Glycine max Pyrophosphate--fructose 6-phosphate 1-phosphotransferase subunit alpha (LOC100800863)

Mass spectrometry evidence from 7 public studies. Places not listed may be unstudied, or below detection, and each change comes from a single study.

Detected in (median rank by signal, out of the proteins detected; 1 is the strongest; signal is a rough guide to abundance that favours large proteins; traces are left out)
root; #150 of 5500 (1 study)
radicle; #180 of 3100 (1 study)
seed; #470 of 3500 (1 study)
tofu; #320 of 1300 (1 study)
miso (microbial community with Glycine max); #480 of 1200 (1 study)
alternative protein food; #980 of 4300 (1 study)
leaf; #1200 of 4500 (2 studies, 640 to 1800)